== Oryza sativa OPR11, Putative 12-oxophytodienoate reductase 11 ==

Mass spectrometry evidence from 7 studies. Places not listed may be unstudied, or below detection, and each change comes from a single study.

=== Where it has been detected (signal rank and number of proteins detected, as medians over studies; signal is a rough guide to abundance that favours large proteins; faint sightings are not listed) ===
shoot (Oryza sativa with Rhizoctonia solani)	no. 530 of 4300 (1 study)
shoot	no. 680 of 4300 (1 study)
cultured cells	no. 680 of 1900 (1 study)
seedling	no. 1700 of 4200 (1 study)
leaf	no. 2400 of 7700 (4 studies, 1200 to 2800)
seed	no. 4000 of 6000 (1 study)

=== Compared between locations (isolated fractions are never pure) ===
seed vs leaf — Oryza sativa — 2.2-fold lower (n=3)